**Phosphorylation changes in human Jurkat T cells after 18 hours of activation (rows 1–260 of 1040)**

Jurkat cells, a human T-cell leukemia line, were activated for 18 hours and compared with unstimulated cells. Phosphopeptides were enriched and quantified by label-free mass spectrometry. Late after T-cell receptor stimulation, changes reflect newly induced proteins as well as altered kinase activity.

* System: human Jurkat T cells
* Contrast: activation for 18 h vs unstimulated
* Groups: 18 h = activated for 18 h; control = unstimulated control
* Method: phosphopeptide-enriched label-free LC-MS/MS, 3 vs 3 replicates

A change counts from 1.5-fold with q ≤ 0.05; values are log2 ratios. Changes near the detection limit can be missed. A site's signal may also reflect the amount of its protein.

Of 5215 phosphorylation sites tested, 611 were higher and 429 lower in “18 h” than in “control”.

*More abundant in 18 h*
* NAB2 S171 – NGFI-A-binding protein 2 [Q15742]: +4.5, 3/3 agree
* NAB2 S159 – NGFI-A-binding protein 2 [Q15742]: +4.5, 3/3 agree
* NAB2 S162 – NGFI-A-binding protein 2 [Q15742]: +4.2, 3/3 agree
* ZC3H13 S1279 – Zinc finger CCCH domain-containing protein 13 [Q5T200]: +4.2, 2/2 agree
* SPN S355 – Leukosialin [P16150]: +4.0, 3/3 agree
* SRSF5 S229 – Serine/arginine-rich splicing factor 5 [Q13243]: +3.7, 3/3 agree
* HACD3 S114 – Very-long-chain (3R)-3-hydroxyacyl-CoA dehydratase 3 [Q9P035]: +3.7, 3/3 agree
* GNL1 T50 – Guanine nucleotide-binding protein-like 1 [P36915]: +3.3, 3/3 agree
* ARHGEF6 S640 – Rho guanine nucleotide exchange factor 6 [Q15052]: +3.3, 3/3 agree
* TRA2A S98 and/or S100 – Transformer-2 protein homolog alpha [Q13595]: +3.2, 3/3 agree
* ARHGEF1 S863 – Rho guanine nucleotide exchange factor 1 [Q92888]: +3.2, 3/3 agree
* PSMA3 S250 – Proteasome subunit alpha type-3 [P25788]: +3.1, 2/2 agree
* ZC3H13 S207 – Zinc finger CCCH domain-containing protein 13 [Q5T200]: +3.1, 3/3 agree
* SRSF5 S233 – Serine/arginine-rich splicing factor 5 [Q13243]: +3.1, 3/3 agree
* UBAP2L S493 – Ubiquitin-associated protein 2-like [Q14157]: +3.1, 3/3 agree
* SRSF5 S231 – Serine/arginine-rich splicing factor 5 [Q13243]: +3.0, 3/3 agree
* IFI16 S153 – Gamma-interferon-inducible protein 16 [Q16666]: +3.0, 3/3 agree
* CEP55 S428 – Centrosomal protein of 55 kDa [Q53EZ4]: +2.8, 3/3 agree
* EIF4B S93 – Eukaryotic translation initiation factor 4B [P23588]: +2.8, 3/3 agree
* PCBP2 S173 – Poly(rC)-binding protein 2 [Q15366]: +2.8, 3/3 agree
* SUZ12 S546 – Polycomb protein SUZ12 [Q15022]: +2.8, 3/3 agree
* ENSA S67 – Alpha-endosulfine [O43768]: +2.7, 3/3 agree
* FASN T2204 – Fatty acid synthase [P49327]: +2.6, 3/3 agree
* SOX4 S348 – Transcription factor SOX-4 [Q06945]: +2.6, 3/3 agree
* ESYT2 S743 – Extended synaptotagmin-2 [A0FGR8]: +2.6, 3/3 agree
* BAZ1A T731 – Bromodomain adjacent to zinc finger domain protein 1A [Q9NRL2]: +2.5, 3/3 agree
* TBC1D10B S707 – TBC1 domain family member 10B [Q4KMP7]: +2.5, 3/3 agree
* SEC22B S137 – Vesicle-trafficking protein SEC22b [O75396]: +2.5, 3/3 agree
* RCSD1 S284 – CapZ-interacting protein [Q6JBY9]: +2.5, 3/3 agree
* CLN6 S31 – Ceroid-lipofuscinosis neuronal protein 6 [Q9NWW5]: +2.5, 3/3 agree
* HDGFL2 S454 – Hepatoma-derived growth factor-related protein 2 [Q7Z4V5]: +2.4, 3/3 agree
* SRSF7 S231 and/or S233 – Serine/arginine-rich splicing factor 7 [Q16629]: +2.4, 3/3 agree
* SYMPK T193 and/or S195 – Symplekin [Q92797]: +2.4, 2/2 agree
* PDHA1 S293 – Pyruvate dehydrogenase E1 component subunit alpha, somatic form, mitochondrial [P08559]: +2.4, 3/3 agree
* NCBP1 S22 – Nuclear cap-binding protein subunit 1 [Q09161]: +2.4, 3/3 agree
* PNN S690 – Pinin [Q9H307]: +2.4, 3/3 agree
* SF3A1 S329 – Splicing factor 3A subunit 1 [Q15459]: +2.4, 3/3 agree
* RPLP2 S105 – Large ribosomal subunit protein P2 [P05387]: +2.3, 3/3 agree
* EVL S354 – Ena/VASP-like protein [Q9UI08]: +2.3, 3/3 agree
* TFIP11 S210 – Tuftelin-interacting protein 11 [Q9UBB9]: +2.3, 3/3 agree
* SKA2 S101 – Spindle and kinetochore-associated protein 2 [Q8WVK7]: +2.3, 3/3 agree
* NOL8 S365 – Nucleolar protein 8 [Q76FK4]: +2.3, 3/3 agree
* PHF2 S899 – Lysine-specific demethylase PHF2 [O75151]: +2.3, 3/3 agree
* RPP30 S251 – Ribonuclease P protein subunit p30 [P78346]: +2.3, 3/3 agree
* NPIPB3 S983 – Nuclear pore complex-interacting protein family member B3 [Q92617]: +2.3, 3/3 agree
* MTA1 S522 – Metastasis-associated protein MTA1 [Q13330]: +2.3, 3/3 agree
* NCK1 S85 – SH2/SH3 adapter protein NCK1 [P16333]: +2.2, 3/3 agree
* CETN2 S20 – Centrin-2 [P41208]: +2.2, 2/2 agree
* VWA7 S461 – von Willebrand factor A domain-containing protein 7 [Q9Y334]: +2.2, 3/3 agree
* DYNC1LI1 T513 – Cytoplasmic dynein 1 light intermediate chain 1 [Q9Y6G9]: +2.2, 3/3 agree
* NFATC1 S233 – Nuclear factor of activated T-cells, cytoplasmic 1 [O95644]: +2.2, 3/3 agree
* EIF5B S135 – Eukaryotic translation initiation factor 5B [O60841]: +2.2, 2/2 agree
* TP53BP1 S1094 and/or S1101 – TP53-binding protein 1 [Q12888]: +2.2, 3/3 agree
* SNW1 S14 – SNW domain-containing protein 1 [Q13573]: +2.2, 2/2 agree
* ZYX S344 – Zyxin [Q15942]: +2.2, 3/3 agree
* NOP56 S563 – Nucleolar protein 56 [O00567]: +2.2, 3/3 agree
* RGS3 S943 – Regulator of G-protein signaling 3 [P49796]: +2.2, 3/3 agree
* RPRD2 S374 – Regulation of nuclear pre-mRNA domain-containing protein 2 [Q5VT52]: +2.2, 3/3 agree
* RGS3 S806 – Regulator of G-protein signaling 3 [P49796]: +2.2, 3/3 agree
* REEP4 S152 – Receptor expression-enhancing protein 4 [Q9H6H4]: +2.1, 3/3 agree
* IKZF2 S56 – Zinc finger protein Helios [Q9UKS7]: +2.1, 3/3 agree
* EIF5B Y134 – Eukaryotic translation initiation factor 5B [O60841]: +2.1, 2/2 agree
* STMN1 S25 – Stathmin [P16949]: +2.1, 3/3 agree
* EIF5B S137 – Eukaryotic translation initiation factor 5B [O60841]: +2.1, 3/3 agree
* PRP4K S93 – Serine/threonine-protein kinase PRP4 homolog [Q13523]: +2.1, 3/3 agree
* NCBP1 T21 – Nuclear cap-binding protein subunit 1 [Q09161]: +2.1, 2/2 agree
* PER1 S815 – Period circadian protein homolog 1 [O15534]: +2.1, 3/3 agree
* RASAL3 S18 – RAS protein activator like-3 [Q86YV0]: +2.1, 2/2 agree
* HDAC1 S393 – Histone deacetylase 1 [Q13547]: +2.1, 3/3 agree
* SRRM2 S1404 – Serine/arginine repetitive matrix protein 2 [Q9UQ35]: +2.1, 3/3 agree
* SRRM2 S1132 – Serine/arginine repetitive matrix protein 2 [Q9UQ35]: +2.1, 2/2 agree
* PRP4K S142 – Serine/threonine-protein kinase PRP4 homolog [Q13523]: +2.1, 2/2 agree
* PCDHGC3 S732 and/or S733 – Protocadherin gamma-C3 [Q9UN70]: +2.1, 3/3 agree
* HNRNPM S575 – Heterogeneous nuclear ribonucleoprotein M [P52272]: +2.1, 3/3 agree
* RCSD1 S268 – CapZ-interacting protein [Q6JBY9]: +2.1, 3/3 agree
* ARHGEF6 S684 – Rho guanine nucleotide exchange factor 6 [Q15052]: +2.1, 3/3 agree
* IKZF2 S433 – Zinc finger protein Helios [Q9UKS7]: +2.0, 3/3 agree
* ZC3H13 S993 – Zinc finger CCCH domain-containing protein 13 [Q5T200]: +2.0, 2/2 agree
* ARID1A S363 – AT-rich interactive domain-containing protein 1A [O14497]: +2.0, 3/3 agree
* STK26 S4 – Serine/threonine-protein kinase 26 [Q9P289]: +2.0, 3/3 agree
* ATXN2L S111 – Ataxin-2-like protein [Q8WWM7]: +2.0, 3/3 agree
* HSPA4L S74 – Heat shock 70 kDa protein 4L [O95757]: +2.0, 3/3 agree
* PRP4K S144 – Serine/threonine-protein kinase PRP4 homolog [Q13523]: +2.0, 3/3 agree
* GSK3B S9 – Glycogen synthase kinase-3 beta [P49841]: +2.0, 3/3 agree
* TOR1AIP1 S143 – Torsin-1A-interacting protein 1 [Q5JTV8]: +1.9, 3/3 agree
* ILF3 S382 – Interleukin enhancer-binding factor 3 [Q12906]: +1.9, 3/3 agree
* FUNDC2 S151 – FUN14 domain-containing protein 2 [Q9BWH2]: +1.9, 3/3 agree
* DEF6 S590 – Differentially expressed in FDCP 6 homolog [Q9H4E7]: +1.9, 2/2 agree
* SIN3A S832 – Paired amphipathic helix protein Sin3a [Q96ST3]: +1.9, 3/3 agree
* PHF3 S1133 – PHD finger protein 3 [Q92576]: +1.9, 3/3 agree
* PWP1 S50 – Periodic tryptophan protein 1 homolog [Q13610]: +1.9, 3/3 agree
* MED14 S617 – Mediator of RNA polymerase II transcription subunit 14 [O60244]: +1.9, 3/3 agree
* SAMSN1 S90 – SAM domain-containing protein SAMSN-1 [Q9NSI8]: +1.9, 3/3 agree
* SPN S291 – Leukosialin [P16150]: +1.9, 3/3 agree
* SLC16A1 S213 – Monocarboxylate transporter 1 [P53985]: +1.9, 3/3 agree
* CTTN S405 – Src substrate cortactin [Q14247]: +1.9, 3/3 agree
* CEP55 S436 – Centrosomal protein of 55 kDa [Q53EZ4]: +1.9, 3/3 agree
* GPN1 S314 – GPN-loop GTPase 1 [Q9HCN4]: +1.9, 3/3 agree
* BABAM1 S8 – BRISC and BRCA1-A complex member 1 [Q9NWV8]: +1.9, 3/3 agree
* DEK T13 – Protein DEK [P35659]: +1.9, 3/3 agree
* AGAP2 S648 – Arf-GAP with GTPase, ANK repeat and PH domain-containing protein 2 [Q99490]: +1.9, 3/3 agree
* HCLS1 S275 – Hematopoietic lineage cell-specific protein [P14317]: +1.9, 3/3 agree
* SMARCAD1 S124 and/or S127 – SWI/SNF-related matrix-associated actin-dependent regulator of chromatin subfamily A containing DEAD/H box 1 [Q9H4L7]: +1.9, 3/3 agree
* BACH2 S337 – Transcription regulator protein BACH2 [Q9BYV9]: +1.9, 3/3 agree
* SMG6 S484 – Telomerase-binding protein EST1A [Q86US8]: +1.9, 3/3 agree
* TRIM28 S473 – Transcription intermediary factor 1-beta [Q13263]: +1.9, 3/3 agree
* RBM17 S222 – Splicing factor 45 [Q96I25]: +1.9, 3/3 agree
* SLTM S1002 – SAFB-like transcription modulator [Q9NWH9]: +1.9, 3/3 agree
* DNMT1 S714 – DNA (cytosine-5)-methyltransferase 1 [P26358]: +1.9, 3/3 agree
* RB1 T826 – Retinoblastoma-associated protein [P06400]: +1.9, 3/3 agree
* HNRNPF S104 – Heterogeneous nuclear ribonucleoprotein F [P52597]: +1.8, 3/3 agree
* NPM3 S13 – Nucleoplasmin-3 [O75607]: +1.8, 3/3 agree
* ATP2B4 Y563 – Plasma membrane calcium-transporting ATPase 4 [P23634]: +1.8, 3/3 agree
* DYNC1LI1 S510 – Cytoplasmic dynein 1 light intermediate chain 1 [Q9Y6G9]: +1.8, 3/3 agree
* EVL S349 – Ena/VASP-like protein [Q9UI08]: +1.8, 3/3 agree
* MAP7D1 S113 – MAP7 domain-containing protein 1 [Q3KQU3]: +1.8, 3/3 agree
* SPECC1L S384 – Cytospin-A [Q69YQ0]: +1.8, 3/3 agree
* ZMYM3 S464 – Zinc finger MYM-type protein 3 [Q14202]: +1.8, 3/3 agree
* EIF4G2 S395 – Eukaryotic translation initiation factor 4 gamma 2 [P78344]: +1.8, 3/3 agree
* SNW1 S232 – SNW domain-containing protein 1 [Q13573]: +1.8, 3/3 agree
* ETV3 S139 – ETS translocation variant 3 [P41162]: +1.8, 3/3 agree
* KLC2 S610 – Kinesin light chain 2 [Q9H0B6]: +1.8, 3/3 agree
* SRRM1 S675 – Serine/arginine repetitive matrix protein 1 [Q8IYB3]: +1.8, 3/3 agree
* MORC2 S739 – ATPase MORC2 [Q9Y6X9]: +1.8, 3/3 agree
* RASAL3 S988 – RAS protein activator like-3 [Q86YV0]: +1.8, 3/3 agree
* HNRNPA3 S14 – Heterogeneous nuclear ribonucleoprotein A3 [P51991]: +1.8, 3/3 agree
* STIM1 S519 – Stromal interaction molecule 1 [Q13586]: +1.8, 3/3 agree
* HLA-A S343 – HLA class I histocompatibility antigen, A alpha chain [P04439]: +1.8, 3/3 agree
* CTTN S418 – Src substrate cortactin [Q14247]: +1.8, 3/3 agree
* SNW1 S224 – SNW domain-containing protein 1 [Q13573]: +1.8, 3/3 agree

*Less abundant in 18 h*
* DDX21 S751 – Nucleolar RNA helicase 2 [Q9NR30]: -6.3, 2/2 agree
* RBM27 S128 – RNA-binding protein 27 [Q9P2N5]: -4.4, 2/2 agree
* TLE3 T319 – Transducin-like enhancer protein 3 [Q04726]: -4.2, 2/2 agree
* MED1 S1000 – Mediator of RNA polymerase II transcription subunit 1 [Q15648]: -3.4, 2/2 agree
* SLC1A5 S503 – Neutral amino acid transporter B(0) [Q15758]: -3.2, 3/3 agree
* AEBP2 S371 – Zinc finger protein AEBP2 [Q6ZN18]: -3.2, 3/3 agree
* PDS5B S1383 – Sister chromatid cohesion protein PDS5 homolog B [Q9NTI5]: -3.0, 3/3 agree
* SRSF5 S120 – Serine/arginine-rich splicing factor 5 [Q13243]: -2.9, 3/3 agree
* UBR4 S1763 – E3 ubiquitin-protein ligase UBR4 [Q5T4S7]: -2.7, 3/3 agree
* SART1 S48 – U4/U6.U5 tri-snRNP-associated protein 1 [O43290]: -2.4, 3/3 agree
* PSIP1 S106 – PC4 and SFRS1-interacting protein [O75475]: -2.4, 3/3 agree
* TAGLN2 S163 – Transgelin-2 [P37802]: -2.4, 3/3 agree
* ZC3H13 S1017 – Zinc finger CCCH domain-containing protein 13 [Q5T200]: -2.3, 3/3 agree
* DDX46 S24 and/or S26 – Probable ATP-dependent RNA helicase DDX46 [Q7L014]: -2.3, 3/3 agree
* JPT2 S69 – Jupiter microtubule associated homolog 2 [Q9H910]: -2.3, 2/2 agree
* TOMM20 S135 – Mitochondrial import receptor subunit TOM20 homolog [Q15388]: -2.3, 3/3 agree
* EXOC4 S226 – Exocyst complex component 4 [Q96A65]: -2.2, 2/2 agree
* RAP1GAP2 S613 – Rap1 GTPase-activating protein 2 [Q684P5]: -2.2, 3/3 agree
* SRRT S319 – Serrate RNA effector molecule homolog [Q9BXP5]: -2.2, 3/3 agree
* ACAP2 T579 – Arf-GAP with coiled-coil, ANK repeat and PH domain-containing protein 2 [Q15057]: -2.2, 2/2 agree
* MED1 S1251 – Mediator of RNA polymerase II transcription subunit 1 [Q15648]: -2.2, 2/2 agree
* TBC1D5 S544 – TBC1 domain family member 5 [Q92609]: -2.2, 3/3 agree
* SPEN S242 and/or S244 – Msx2-interacting protein [Q96T58]: -2.1, 3/3 agree
* NDRG1 T346 – Protein NDRG1 [Q92597]: -2.1, 3/3 agree
* ACAP2 S584 – Arf-GAP with coiled-coil, ANK repeat and PH domain-containing protein 2 [Q15057]: -2.1, 3/3 agree
* USP42 S1263 – Ubiquitin carboxyl-terminal hydrolase 42 [Q9H9J4]: -2.1, 3/3 agree
* NKAP S27 – NF-kappa-B-activating protein [Q8N5F7]: -2.0, 3/3 agree
* CNR2 T338 – Cannabinoid receptor 2 [P34972]: -2.0, 2/2 agree
* CNR2 S335 and/or S336 – Cannabinoid receptor 2 [P34972]: -2.0, 2/2 agree
* LBR S70 – Delta(14)-sterol reductase LBR [Q14739]: -2.0, 3/3 agree
* RBM12 S413 – RNA-binding protein 12 [Q9NTZ6]: -2.0, 3/3 agree
* HSF1 S121 – Heat shock factor protein 1 [Q00613]: -2.0, 3/3 agree
* EEF2 T59 – Elongation factor 2 [P13639]: -2.0, 3/3 agree
* SPTBN1 T2328 – Spectrin beta chain, non-erythrocytic 1 [Q01082]: -2.0, 3/3 agree
* ABCC1 S919 – Multidrug resistance-associated protein 1 [P33527]: -2.0, 2/2 agree
* CASKIN2 S697 – Caskin-2 [Q8WXE0]: -2.0, 3/3 agree
* SCAF11 S901 – Protein SCAF11 [Q99590]: -1.9, 3/3 agree
* NOLC1 T597 – Nucleolar and coiled-body phosphoprotein 1 [Q14978]: -1.9, 2/2 agree
* SPTBN1 T2187 – Spectrin beta chain, non-erythrocytic 1 [Q01082]: -1.8, 3/3 agree
* CBFA2T2 S551 – Protein CBFA2T2 [O43439]: -1.8, 2/2 agree
* ACAP2 S581 – Arf-GAP with coiled-coil, ANK repeat and PH domain-containing protein 2 [Q15057]: -1.8, 2/2 agree
* RANGAP1 S24 – Ran GTPase-activating protein 1 [P46060]: -1.8, 2/2 agree
* SRRM2 S472 and/or S474 – Serine/arginine repetitive matrix protein 2 [Q9UQ35]: -1.8, 3/3 agree
* HJURP S520 – Holliday junction recognition protein [Q8NCD3]: -1.8, 2/2 agree
* SRRM2 T476 – Serine/arginine repetitive matrix protein 2 [Q9UQ35]: -1.8, 3/3 agree
* SRRM1 S901 – Serine/arginine repetitive matrix protein 1 [Q8IYB3]: -1.8, 3/3 agree
* CPSF7 S423 – Cleavage and polyadenylation specificity factor subunit 7 [Q8N684]: -1.8, 3/3 agree
* LSM14A S178 – Protein LSM14 homolog A [Q8ND56]: -1.8, 3/3 agree
* CCDC97 S212 – Coiled-coil domain-containing protein 97 [Q96F63]: -1.8, 3/3 agree
* FYB1 S235 – FYN-binding protein 1 [O15117]: -1.7, 3/3 agree
* SRRM1 S738 – Serine/arginine repetitive matrix protein 1 [Q8IYB3]: -1.7, 3/3 agree
* ARHGEF2 S941 – Rho guanine nucleotide exchange factor 2 [Q92974]: -1.7, 2/2 agree
* CRTC2 S613 – CREB-regulated transcription coactivator 2 [Q53ET0]: -1.7, 3/3 agree
* HMGN2 S29 – Non-histone chromosomal protein HMG-17 [P05204]: -1.7, 3/3 agree
* SRRM2 S566 – Serine/arginine repetitive matrix protein 2 [Q9UQ35]: -1.7, 3/3 agree
* SRRM2 S562 and/or S564 – Serine/arginine repetitive matrix protein 2 [Q9UQ35]: -1.7, 3/3 agree
* SRRM2 T598 – Serine/arginine repetitive matrix protein 2 [Q9UQ35]: -1.7, 3/3 agree
* TBC1D5 S541 – TBC1 domain family member 5 [Q92609]: -1.7, 3/3 agree
* SKP2 S75 – S-phase kinase-associated protein 2 [Q13309]: -1.7, 3/3 agree
* DNM1L S529 – Dynamin-1-like protein [O00429]: -1.6, 3/3 agree
* KLC1 S524 – Kinesin light chain 1 [Q07866]: -1.6, 3/3 agree
* CPSF7 S427 – Cleavage and polyadenylation specificity factor subunit 7 [Q8N684]: -1.6, 3/3 agree
* SRRM2 S837 – Serine/arginine repetitive matrix protein 2 [Q9UQ35]: -1.6, 3/3 agree
* CBX8 S256 – Chromobox protein homolog 8 [Q9HC52]: -1.6, 3/3 agree
* PIEZO1 S1621 – Piezo-type mechanosensitive ion channel component 1 [Q92508]: -1.6, 2/2 agree
* THAP4 T154 – Peroxynitrite isomerase THAP4 [Q8WY91]: -1.6, 3/3 agree
* TNKS1BP1 S836 – 182 kDa tankyrase-1-binding protein [Q9C0C2]: -1.6, 3/3 agree
* PDLIM2 S123 – PDZ and LIM domain protein 2 [Q96JY6]: -1.6, 3/3 agree
* PNN S66 – Pinin [Q9H307]: -1.6, 3/3 agree
* YTHDF2 S5 – YTH domain-containing family protein 2 [Q9Y5A9]: -1.6, 3/3 agree
* PLCG1 S1233 – 1-phosphatidylinositol 4,5-bisphosphate phosphodiesterase gamma-1 [P19174]: -1.6, 3/3 agree
* SRRM2 S575 – Serine/arginine repetitive matrix protein 2 [Q9UQ35]: -1.5, 3/3 agree
* INPP5J S914 – Phosphatidylinositol 4,5-bisphosphate 5-phosphatase A [Q15735]: -1.5, 3/3 agree
* DHCR7 S14 – 7-dehydrocholesterol reductase [Q9UBM7]: -1.5, 3/3 agree
* RBM7 S136 – RNA-binding protein 7 [Q9Y580]: -1.5, 3/3 agree
* NEIL3 S450 – Endonuclease 8-like 3 [Q8TAT5]: -1.5, 3/3 agree
* HNRNPM S432 – Heterogeneous nuclear ribonucleoprotein M [P52272]: -1.5, 3/3 agree
* RRAGC S382 and/or S385 – Ras-related GTP-binding protein C [Q9HB90]: -1.5, 3/3 agree
* DOCK2 S1784 – Dedicator of cytokinesis protein 2 [Q92608]: -1.5, 3/3 agree
* EPB41 S92 – Protein 4.1 [P11171]: -1.5, 3/3 agree
* STIM1 S257 – Stromal interaction molecule 1 [Q13586]: -1.5, 3/3 agree
* BLTP3B S989 – Bridge-like lipid transfer protein family member 3B [A0JNW5]: -1.5, 3/3 agree
* RPS11 S67 – Small ribosomal subunit protein uS17 [P62280]: -1.5, 2/2 agree
* GIMAP5 S17 – GTPase IMAP family member 5 [Q96F15]: -1.5, 3/3 agree
* FOXK2 T13 – Forkhead box protein K2 [Q01167]: -1.5, 2/2 agree
* TNKS1BP1 S983 – 182 kDa tankyrase-1-binding protein [Q9C0C2]: -1.5, 2/2 agree
* NACC2 S51 – Nucleus accumbens-associated protein 2 [Q96BF6]: -1.5, 2/2 agree
* SMARCC1 T398 – SWI/SNF complex subunit SMARCC1 [Q92922]: -1.4, 3/3 agree
* MAP4 S928 – Microtubule-associated protein 4 [P27816]: -1.4, 3/3 agree
* MARCKSL1 S36 – MARCKS-related protein [P49006]: -1.4, 3/3 agree
* ELOA S267 – Elongin-A [Q14241]: -1.4, 2/2 agree
* AMOTL1 S793 – Angiomotin-like protein 1 [Q8IY63]: -1.4, 3/3 agree
* NAA10 S182 – N-alpha-acetyltransferase 10 [P41227]: -1.4, 3/3 agree
* ZC3H13 S1014 – Zinc finger CCCH domain-containing protein 13 [Q5T200]: -1.4, 2/2 agree
* PRKCQ S676 – Protein kinase C theta type [Q04759]: -1.4, 3/3 agree
* YTHDF2 S2 – YTH domain-containing family protein 2 [Q9Y5A9]: -1.4, 3/3 agree
* SEC22B S168 – Vesicle-trafficking protein SEC22b [O75396]: -1.4, 3/3 agree
* CRTC3 S329 – CREB-regulated transcription coactivator 3 [Q6UUV7]: -1.4, 3/3 agree
* DDX23 S39 – Probable ATP-dependent RNA helicase DDX23 [Q9BUQ8]: -1.4, 3/3 agree
* SNRNP27 S41 and/or S43 and/or S45 – U4/U6.U5 small nuclear ribonucleoprotein 27 kDa protein [Q8WVK2]: -1.4, 3/3 agree
* RIOK2 S350 – Serine/threonine-protein kinase RIO2 [Q9BVS4]: -1.4, 3/3 agree
* PRPF38B S491 – Pre-mRNA-splicing factor 38B [Q5VTL8]: -1.4, 3/3 agree
* LRRFIP2 S320 – Leucine-rich repeat flightless-interacting protein 2 [Q9Y608]: -1.4, 2/2 agree
* LYSMD1 S23 – LysM and putative peptidoglycan-binding domain-containing protein 1 [Q96S90]: -1.4, 3/3 agree
* LBR S71 – Delta(14)-sterol reductase LBR [Q14739]: -1.4, 3/3 agree
* PLEKHA7 S612 – Pleckstrin homology domain-containing family A member 7 [Q6IQ23]: -1.4, 3/3 agree
* ZNF22 S49 – Zinc finger protein 22 [P17026]: -1.3, 3/3 agree
* SRSF4 S112 – Serine/arginine-rich splicing factor 4 [Q08170]: -1.3, 3/3 agree
* KLC1 S521 – Kinesin light chain 1 [Q07866]: -1.3, 3/3 agree
* ZDHHC5 S398 – Palmitoyltransferase ZDHHC5 [Q9C0B5]: -1.3, 3/3 agree
* DDX3X S82 – ATP-dependent RNA helicase DDX3X [O00571]: -1.3, 3/3 agree
* POM121C S358 – Nuclear envelope pore membrane protein POM 121C [A8CG34]: -1.3, 2/2 agree
* HERC1 S1491 – Probable E3 ubiquitin-protein ligase HERC1 [Q15751]: -1.3, 2/2 agree
* CHTF18 S64 – Chromosome transmission fidelity protein 18 homolog [Q8WVB6]: -1.3, 3/3 agree
* PHF3 S1952 – PHD finger protein 3 [Q92576]: -1.3, 2/2 agree
* MTMR12 S716 – Myotubularin-related protein 12 [Q9C0I1]: -1.3, 3/3 agree
* EEPD1 S554 – Endonuclease/exonuclease/phosphatase family domain-containing protein 1 [Q7L9B9]: -1.3, 2/2 agree
* ZNF638 S552 – Zinc finger protein 638 [Q14966]: -1.3, 3/3 agree
* FAM53B S268 – Protein FAM53B [Q14153]: -1.3, 3/3 agree
* SEC62 S117 – Translocation protein SEC62 [Q99442]: -1.3, 3/3 agree
* STX10 S134 – Syntaxin-10 [O60499]: -1.3, 3/3 agree
* ZFYVE16 S946 – Zinc finger FYVE domain-containing protein 16 [Q7Z3T8]: -1.3, 3/3 agree
* NELFE S251 – Negative elongation factor E [P18615]: -1.3, 3/3 agree
* MPRIP S993 – Myosin phosphatase Rho-interacting protein [Q6WCQ1]: -1.3, 3/3 agree
* RUNX1 S276 – Runt-related transcription factor 1 [Q01196]: -1.3, 2/2 agree
* AMPD2 S136 – AMP deaminase 2 [Q01433]: -1.3, 3/3 agree
* MCM4 T19 – DNA replication licensing factor MCM4 [P33991]: -1.3, 2/2 agree
* DPYSL2 T514 – Dihydropyrimidinase-related protein 2 [Q16555]: -1.3, 3/3 agree
* GAB2 S133 – GRB2-associated-binding protein 2 [Q9UQC2]: -1.2, 3/3 agree
* TBC1D22B S132 – TBC1 domain family member 22B [Q9NU19]: -1.2, 2/2 agree

Three sites on NAB2 show the largest increases; the NAB2 protein itself is also induced by activation, so these rises may partly reflect more protein rather than more phosphorylation per molecule. Sites on the splicing factor SRSF5 and the polycomb components SUZ12 and AEBP2 also change.